**C4B63_102g74 – Putative intraflagellar transport protein 172, Trypanosoma cruzi**

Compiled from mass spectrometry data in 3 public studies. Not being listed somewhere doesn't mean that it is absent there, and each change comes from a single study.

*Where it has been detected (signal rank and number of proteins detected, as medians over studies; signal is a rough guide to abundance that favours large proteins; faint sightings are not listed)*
* cultured cells (Trypanosoma cruzi with Rattus norvegicus)	no. 180 of 3100 (1 study)
* cultured cells	no. 250 of 3200 (1 study)
* trypomastigotes	no. 1300 of 2300 (1 study)

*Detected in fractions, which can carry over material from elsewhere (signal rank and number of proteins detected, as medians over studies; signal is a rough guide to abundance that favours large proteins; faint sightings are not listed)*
* cultured cells, soluble fraction	no. 520 of 2000 (1 study)

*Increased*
* metacyclic trypomastigotes vs epimastigotes — Trypanosoma cruzi Sylvio X10 metacyclic trypomastigotes purified from culture vs Trypanosoma cruzi Sylvio X10 epimastigotes from axenic culture — 1.7× (n=4)
* amastigotes vs epimastigotes — Trypanosoma cruzi Sylvio X10 amastigotes purified from infected H9-C2 cardiomyocyte cultures vs Trypanosoma cruzi Sylvio X10 epimastigotes from axenic culture — 1.4× (n=4)